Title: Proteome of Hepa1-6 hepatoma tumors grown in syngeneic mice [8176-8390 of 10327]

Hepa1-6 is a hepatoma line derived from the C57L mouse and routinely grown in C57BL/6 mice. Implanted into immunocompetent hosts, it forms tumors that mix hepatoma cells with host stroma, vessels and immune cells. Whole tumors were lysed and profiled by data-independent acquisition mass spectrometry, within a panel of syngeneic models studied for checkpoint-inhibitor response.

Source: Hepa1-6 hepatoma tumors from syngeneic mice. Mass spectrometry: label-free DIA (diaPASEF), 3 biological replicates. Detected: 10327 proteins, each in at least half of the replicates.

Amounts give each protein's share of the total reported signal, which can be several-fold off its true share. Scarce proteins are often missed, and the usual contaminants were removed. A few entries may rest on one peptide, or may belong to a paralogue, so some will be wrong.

- Rwdd2b, RWD domain-containing protein 2B [Q99M03]: 3 ppm
- Rsrc1, Serine/Arginine-related protein 53 [Q9DBU6]: 3 ppm
- Abcc2, ATP-binding cassette sub-family C member 2 [Q8VI47]: 3 ppm
- Tmem62, Transmembrane protein 62 [Q8BXJ9]: 3 ppm
- Syngr1, Synaptogyrin-1 [O55100]: 3 ppm
- Fmo1, Flavin-containing monooxygenase 1 [P50285]: 3 ppm
- Rarb, Retinoic acid receptor beta [P22605]: 3 ppm
- Ice2, Little elongation complex subunit 2 [Q3UZ18]: 3 ppm
- Fnip1, Folliculin-interacting protein 1 [Q68FD7]: 3 ppm
- Cd3d, T-cell surface glycoprotein CD3 delta chain [P04235]: 3 ppm
- Galnt3, Polypeptide N-acetylgalactosaminyltransferase 3 [P70419]: 3 ppm
- Sipa1l1, Signal-induced proliferation-associated 1-like protein 1 [Q8C0T5]: 3 ppm
- Scai, Protein SCAI [Q8C8N2]: 3 ppm
- Mfap3, Microfibril-associated glycoprotein 3 [Q922T2]: 3 ppm
- Ess2, Splicing factor ESS-2 homolog [O70279]: 3 ppm
- Sdc4, Syndecan-4 [O35988]: 3 ppm
- Col16a1, Collagen alpha-1(XVI) chain [Q8BLX7]: 3 ppm
- Trmt44, Probable tRNA (uracil-O(2)-)-methyltransferase [Q9D2Q2]: 3 ppm
- Tspan13, Tetraspanin-13 [Q9D8C2]: 3 ppm
- Masp1, Mannan-binding lectin serine protease 1 [P98064]: 3 ppm
- Lrp10, Low-density lipoprotein receptor-related protein 10 [Q7TQH7]: 3 ppm
- Dlg2, Disks large homolog 2 [Q91XM9]: 3 ppm
- Slc40a1, Ferroportin [Q9JHI9]: 3 ppm
- Il1r2, Interleukin-1 receptor type 2 [P27931]: 3 ppm
- Irak1, Interleukin-1 receptor-associated kinase 1 [Q62406]: 3 ppm
- Rdh12, Retinol dehydrogenase 12 [Q8BYK4]: 3 ppm
- Dcp1b, mRNA-decapping enzyme 1B [Q3U564]: 3 ppm
- Tbx4, T-box transcription factor TBX4 [P70325]: 3 ppm
- Gnat1/Gnat3, Guanine nucleotide-binding protein G(t) subunit alpha-1 [P20612]: 3 ppm
- Plac9, Placenta-specific protein 9 [Q8K262]: 3 ppm
- Ccl9, C-C motif chemokine 9 [P51670]: 3 ppm
- Csrp3, Cysteine and glycine-rich protein 3 [P50462]: 3 ppm
- Sgtb, Small glutamine-rich tetratricopeptide repeat-containing protein beta [Q8VD33]: 3 ppm
- Rflnb, Refilin-B [Q5SVD0]: 3 ppm
- Arhgap21, Rho GTPase-activating protein 21 [Q6DFV3]: 3 ppm
- Gramd2b, GRAM domain-containing protein 2B [Q6PEM6]: 3 ppm
- Hpn, Serine protease hepsin [O35453]: 3 ppm
- Med26, Mediator of RNA polymerase II transcription subunit 26 [Q7TN02]: 3 ppm
- Fam83d, Protein FAM83D [Q9D7I8]: 3 ppm
- Desi2, Deubiquitinase DESI2 [Q9D291]: 3 ppm
- Cdc20, Cell division cycle protein 20 homolog [Q9JJ66]: 3 ppm
- Clca3a1, Calcium-activated chloride channel regulator 3A-1 [Q9QX15]: 3 ppm
- Dnajb9, DnaJ homolog subfamily B member 9 [Q9QYI6]: 3 ppm
- Rffl, E3 ubiquitin-protein ligase rififylin [Q6ZQM0]: 3 ppm
- Ulk3, Serine/threonine-protein kinase ULK3 [Q3U3Q1]: 3 ppm
- Gna15, Guanine nucleotide-binding protein subunit alpha-15 [P30678]: 3 ppm
- Clcn4, H(+)/Cl(-) exchange transporter 4 [Q61418]: 3 ppm
- S1pr2, Sphingosine 1-phosphate receptor 2 [P52592]: 2.9 ppm
- Manea, Glycoprotein endo-alpha-1,2-mannosidase [Q6NXH2]: 2.9 ppm
- Lrp6, Low-density lipoprotein receptor-related protein 6 [O88572]: 2.9 ppm
- Gtf3a, Transcription factor IIIA [Q8VHT7]: 2.9 ppm
- Fsip2, Fibrous sheath-interacting protein 2 [A2ARZ3]: 2.9 ppm
- Plekha8, Pleckstrin homology domain-containing family A member 8 [Q80W71]: 2.9 ppm
- Zeb2, Zinc finger E-box-binding homeobox 2 [Q9R0G7]: 2.9 ppm
- Pbx3, Pre-B-cell leukemia transcription factor 3 [O35317]: 2.9 ppm
- Epc1, Enhancer of polycomb homolog 1 [Q8C9X6]: 2.9 ppm
- Tspan4, Tetraspanin-4 [Q9DCK3]: 2.9 ppm
- Magi3, Membrane-associated guanylate kinase, WW and PDZ domain-containing protein 3 [Q9EQJ9]: 2.9 ppm
- Dpy19l4, Probable C-mannosyltransferase DPY19L4 [A2AJQ3]: 2.9 ppm
- Lgals7, Galectin-7 [O54974]: 2.9 ppm
- Noct, Nocturnin [O35710]: 2.9 ppm
- Btc, Probetacellulin [Q05928]: 2.9 ppm
- Psd3, PH and SEC7 domain-containing protein 3 [Q2PFD7]: 2.9 ppm
- Steap1, STEAP1 protein [Q9CWR7]: 2.9 ppm
- Prss23, Serine protease 23 [Q9D6X6]: 2.9 ppm
- Snx25, Sorting nexin-25 [Q3ZT31]: 2.9 ppm
- Ccdc61, Centrosomal protein CCDC61 [Q3UJV1]: 2.9 ppm
- Hdac4, Histone deacetylase 4 [Q6NZM9]: 2.9 ppm
- Clca1, Calcium-activated chloride channel regulator 1 [Q9D7Z6]: 2.9 ppm
- Dusp10, Dual specificity protein phosphatase 10 [Q9ESS0]: 2.9 ppm
- Lrrc15, Leucine-rich repeat-containing protein 15 [Q80X72]: 2.9 ppm
- Tnfrsf1a, Tumor necrosis factor receptor superfamily member 1A [P25118]: 2.9 ppm
- Hexd, Hexosaminidase D [Q3U4H6]: 2.9 ppm
- Mllt3, Protein AF-9 [A2AM29]: 2.9 ppm
- Secisbp2l, Selenocysteine insertion sequence-binding protein 2-like [Q6A098]: 2.9 ppm
- Q9CR55, UPF0547 protein C16orf87 homolog: 2.9 ppm
- Mup2, Major urinary protein 2 [P11589]: 2.9 ppm
- Msl1, Male-specific lethal 1 homolog [Q6PDM1]: 2.9 ppm
- Pam, Peptidyl-glycine alpha-amidating monooxygenase [P97467]: 2.9 ppm
- Med19, Mediator of RNA polymerase II transcription subunit 19 [Q8C1S0]: 2.9 ppm
- Rad9a, Cell cycle checkpoint control protein RAD9A [Q9Z0F6]: 2.9 ppm
- Pdgfb, Platelet-derived growth factor subunit B [P31240]: 2.9 ppm
- Nfya, Nuclear transcription factor Y subunit alpha [P23708]: 2.9 ppm
- Cd72, B-cell differentiation antigen CD72 [P21855]: 2.9 ppm
- Cpeb4, Cytoplasmic polyadenylation element-binding protein 4 [Q7TN98]: 2.9 ppm
- Mapk12, Mitogen-activated protein kinase 12 [O08911]: 2.9 ppm
- Abca2, ATP-binding cassette sub-family A member 2 [P41234]: 2.9 ppm
- Dvl1, Segment polarity protein dishevelled homolog DVL-1 [P51141]: 2.9 ppm
- Rnf146, E3 ubiquitin-protein ligase RNF146 [Q9CZW6]: 2.9 ppm
- Dhx40, Probable ATP-dependent RNA helicase DHX40 [Q6PE54]: 2.9 ppm
- Ctso, Cathepsin O [Q8BM88]: 2.9 ppm
- Ca13, Carbonic anhydrase 13 [Q9D6N1]: 2.9 ppm
- Unc5c, Netrin receptor UNC5C [O08747]: 2.9 ppm, detected in 2 of 3
- Slc15a3, Solute carrier family 15 member 3 [Q8BPX9]: 2.9 ppm
- Abhd17c, Alpha/beta hydrolase domain-containing protein 17C [Q8VCV1]: 2.9 ppm
- Bmpr1a, Bone morphogenetic protein receptor type-1A [P36895]: 2.9 ppm
- Siah1a, E3 ubiquitin-protein ligase SIAH1A [P61092]: 2.9 ppm
- Mgat4a, Alpha-1,3-mannosyl-glycoprotein 4-beta-N-acetylglucosaminyltransferase A [Q812G0]: 2.9 ppm
- Znf319, Zinc finger protein 319 [Q9ERR8]: 2.9 ppm
- Cd3e, T-cell surface glycoprotein CD3 epsilon chain [P22646]: 2.9 ppm
- Atg4a, Cysteine protease ATG4A [Q8C9S8]: 2.9 ppm
- Irak3, Interleukin-1 receptor-associated kinase 3 [Q8K4B2]: 2.9 ppm
- Dipk2a, Divergent protein kinase domain 2A [Q3USZ8]: 2.9 ppm
- Alkbh7, Alpha-ketoglutarate-dependent dioxygenase alkB homolog 7, mitochondrial [Q9D6Z0]: 2.9 ppm
- Mgrn1, E3 ubiquitin-protein ligase MGRN1 [Q9D074]: 2.9 ppm
- Prr12, Proline-rich protein 12 [E9PYL2]: 2.8 ppm
- Cuedc1, CUE domain-containing protein 1 [Q8R3V6]: 2.8 ppm
- Pxylp1, 2-phosphoxylose phosphatase 1 [Q8BHA9]: 2.8 ppm
- Tm6sf1, Transmembrane 6 superfamily member 1 [P58749]: 2.8 ppm
- Ints6l, Integrator complex subunit 6-like [Q8BND4]: 2.8 ppm
- Cdpf1, Cysteine-rich DPF motif domain-containing protein 1 [Q8R3A2]: 2.8 ppm
- Fam222b, Protein FAM222B [Q6P539]: 2.8 ppm
- Adcy6, Adenylate cyclase type 6 [Q01341]: 2.8 ppm
- Lrif1, Ligand-dependent nuclear receptor-interacting factor 1 [Q8CDD9]: 2.8 ppm
- Rhbdd3, Rhomboid domain-containing protein 3 [Q8BP97]: 2.8 ppm
- Aoah, Acyloxyacyl hydrolase [O35298]: 2.8 ppm
- Sult2b1, Sulfotransferase 2B1 [O35400]: 2.8 ppm
- Ampd1, AMP deaminase 1 [Q3V1D3]: 2.8 ppm, detected in 2 of 3
- Cd59a, CD59A glycoprotein [O55186]: 2.8 ppm
- Ngef, Ephexin-1 [Q8CHT1]: 2.8 ppm
- Fabp2, Fatty acid-binding protein, intestinal [P55050]: 2.8 ppm
- Stau2, Double-stranded RNA-binding protein Staufen homolog 2 [Q8CJ67]: 2.8 ppm
- Akap7, A-kinase anchor protein 7 isoform alpha [O55074]: 2.8 ppm
- Nlrp3, NACHT, LRR and PYD domains-containing protein 3 [Q8R4B8]: 2.8 ppm
- Cdca7l, Cell division cycle-associated 7-like protein [Q922M5]: 2.8 ppm
- Ly96, Lymphocyte antigen 96 [Q9JHF9]: 2.8 ppm
- Jak2, Tyrosine-protein kinase JAK2 [Q62120]: 2.8 ppm
- Bmal1, Basic helix-loop-helix ARNT-like protein 1 [Q9WTL8]: 2.8 ppm
- Rbmx, RNA-binding motif protein, X chromosome [Q9WV02]: 2.8 ppm
- Bclaf3, BCLAF1 and THRAP3 family member 3 [A2AG58]: 2.8 ppm
- Bltp1, Bridge-like lipid transfer protein family member 1 [A2AAE1]: 2.8 ppm
- Polg2, DNA polymerase subunit gamma-2 [Q9QZM2]: 2.8 ppm
- Dtx3, Probable E3 ubiquitin-protein ligase DTX3 [Q80V91]: 2.8 ppm
- Otud3, OTU domain-containing protein 3 [B1AZ99]: 2.8 ppm
- Mmp19, Matrix metalloproteinase-19 [Q9JHI0]: 2.8 ppm
- Runx1, Runt-related transcription factor 1 [Q03347]: 2.8 ppm
- Sirt4, NAD-dependent protein lipoamidase sirtuin-4, mitochondrial [Q8R216]: 2.8 ppm
- Twsg1, Twisted gastrulation protein homolog 1 [Q9EP52]: 2.8 ppm
- Thsd4, Thrombospondin type-1 domain-containing protein 4 [Q3UTY6]: 2.8 ppm
- Cd37, Leukocyte antigen CD37 [Q61470]: 2.8 ppm
- Hdhd5, Haloacid dehalogenase-like hydrolase domain-containing 5 [Q91WM2]: 2.8 ppm
- Serac1, Protein SERAC1 [Q3U213]: 2.8 ppm
- Mthfd2l, Bifunctional methylenetetrahydrofolate dehydrogenase/cyclohydrolase 2, mitochondrial [D3YZG8]: 2.8 ppm
- Ip6k1, Inositol hexakisphosphate kinase 1 [Q6PD10]: 2.8 ppm
- Kics2, KICSTOR subunit 2 [Q6P1I3]: 2.8 ppm
- Mnd1, Meiotic nuclear division protein 1 homolog [Q8K396]: 2.8 ppm
- Lyrm9, LYR motif-containing protein 9 [Q3UN90]: 2.8 ppm
- Sh3bp2, SH3 domain-binding protein 2 [Q06649]: 2.8 ppm
- Nfatc2ip, NFATC2-interacting protein [O09130]: 2.8 ppm
- Atxn7l3, Ataxin-7-like protein 3 [A2AWT3]: 2.8 ppm
- Ilrun, Protein ILRUN [Q3TT38]: 2.8 ppm
- Ggta1, N-acetyllactosaminide alpha-1,3-galactosyltransferase [P23336]: 2.8 ppm
- Zfand2a, AN1-type zinc finger protein 2A [Q9JII7]: 2.8 ppm
- Add2, Beta-adducin [Q9QYB8]: 2.8 ppm
- Armcx3, Armadillo repeat-containing X-linked protein 3 [Q8BHS6]: 2.8 ppm
- Micu3, Calcium uptake protein 3, mitochondrial [Q9CTY5]: 2.8 ppm
- Xpr1, Solute carrier family 53 member 1 [Q9Z0U0]: 2.8 ppm
- Jade1, Protein Jade-1 [Q6ZPI0]: 2.8 ppm
- P2rx1, P2X purinoceptor 1 [P51576]: 2.8 ppm
- Bbx, HMG box transcription factor BBX [Q8VBW5]: 2.8 ppm
- Olr1, Oxidized low-density lipoprotein receptor 1 [Q9EQ09]: 2.8 ppm, detected in 2 of 3
- B4galt6, Beta-1,4-galactosyltransferase 6 [Q9WVK5]: 2.8 ppm
- Pigl, N-acetylglucosaminyl-phosphatidylinositol de-N-acetylase [Q5SX19]: 2.8 ppm
- Runx3, Runt-related transcription factor 3 [Q64131]: 2.8 ppm
- Slc19a1, Reduced folate transporter [P41438]: 2.8 ppm
- Tmc8, Transmembrane channel-like protein 8 [Q7TN58]: 2.8 ppm
- Ankrd13c, Ankyrin repeat domain-containing protein 13C [Q3UX43]: 2.8 ppm
- Smim19, Small integral membrane protein 19 [Q80ZU4]: 2.8 ppm
- Dcp2, m7GpppN-mRNA hydrolase [Q9CYC6]: 2.7 ppm
- Spdl1, Protein Spindly [Q923A2]: 2.7 ppm
- Cxcl16, C-X-C motif chemokine 16 [Q8BSU2]: 2.7 ppm
- Rpl39, Large ribosomal subunit protein eL39 [P62892]: 2.7 ppm
- Ttc39c, Tetratricopeptide repeat protein 39C [Q8VE09]: 2.7 ppm
- Efcab14, EF-hand calcium-binding domain-containing protein 14 [Q8BGQ6]: 2.7 ppm
- Gsap, Gamma-secretase-activating protein [Q3TCV3]: 2.7 ppm
- Dapp1, Dual adapter for phosphotyrosine and 3-phosphotyrosine and 3-phosphoinositide [Q9QXT1]: 2.7 ppm
- Mtf1, Metal regulatory transcription factor 1 [Q07243]: 2.7 ppm
- Taf11, Transcription initiation factor TFIID subunit 11 [Q99JX1]: 2.7 ppm
- Alkbh1, Nucleic acid dioxygenase ALKBH1 [P0CB42]: 2.7 ppm
- Rufy4, RUN and FYVE domain-containing protein 4 [Q3TYX8]: 2.7 ppm
- Ksr2, Kinase suppressor of Ras 2 [Q3UVC0]: 2.7 ppm, detected in 2 of 3
- Ift140, Intraflagellar transport protein 140 homolog [E9PY46]: 2.7 ppm
- Tada1, Transcriptional adapter 1 [Q99LM9]: 2.7 ppm
- Medag, Mesenteric estrogen-dependent adipogenesis protein [Q14BA6]: 2.7 ppm, detected in 2 of 3
- Erfe, Erythroferrone [Q6PGN1]: 2.7 ppm
- Cep250, Centrosome-associated protein CEP250 [Q60952]: 2.7 ppm
- Dsc2, Desmocollin-2 [P55292]: 2.7 ppm
- Tmem185b, Transmembrane protein 185B [Q8R3R5]: 2.7 ppm
- Ptpn4, Tyrosine-protein phosphatase non-receptor type 4 [Q9WU22]: 2.7 ppm
- Mtrr, Methionine synthase reductase [Q8C1A3]: 2.7 ppm
- Q922M7, Ashwin: 2.7 ppm
- Rnf115, E3 ubiquitin-protein ligase RNF115 [Q9D0C1]: 2.7 ppm
- Nr4a3, Nuclear receptor subfamily 4 group A member 3 [Q9QZB6]: 2.7 ppm
- Slc41a1, Solute carrier family 41 member 1 [Q8BJA2]: 2.7 ppm
- Daam2, Disheveled-associated activator of morphogenesis 2 [Q80U19]: 2.7 ppm
- Slc6a8, Sodium- and chloride-dependent creatine transporter 1 [Q8VBW1]: 2.7 ppm
- Pkhd1l1, Fibrocystin-L [Q80ZA4]: 2.7 ppm
- Hdac7, Histone deacetylase 7 [Q8C2B3]: 2.7 ppm
- Slc4a11, Solute carrier family 4 member 11 [A2AJN7]: 2.7 ppm
- Slc6a4, Sodium-dependent serotonin transporter [Q60857]: 2.7 ppm, detected in 2 of 3
- Notum, Palmitoleoyl-protein carboxylesterase NOTUM [Q8R116]: 2.7 ppm
- Cdin1, CDAN1-interacting nuclease 1 [Q3U4G0]: 2.7 ppm
- Nlk, Serine/threonine-protein kinase NLK [O54949]: 2.7 ppm
- Slc7a11, Cystine/glutamate transporter [Q9WTR6]: 2.7 ppm
- Mtbp, Mdm2-binding protein [Q8BJS8]: 2.7 ppm
- Mertk, Tyrosine-protein kinase Mer [Q60805]: 2.7 ppm
- Ccr2, C-C chemokine receptor type 2 [P51683]: 2.7 ppm
- Apof, Apolipoprotein F [Q91V80]: 2.7 ppm
- Tcf20, Transcription factor 20 [Q9EPQ8]: 2.7 ppm
- Tesk1, Dual specificity testis-specific protein kinase 1 [O70146]: 2.7 ppm
- Fastkd3, FAST kinase domain-containing protein 3, mitochondrial [Q8BSN9]: 2.7 ppm
- Kiaa1671, Uncharacterized protein KIAA1671 [Q8BRV5]: 2.7 ppm
- Bud23, 18S rRNA (guanine-N(7))-methyltransferase [Q9CY21]: 2.7 ppm
- Atrip, ATR-interacting protein [Q8BMG1]: 2.7 ppm
- Sytl1, Synaptotagmin-like protein 1 [Q99N80]: 2.7 ppm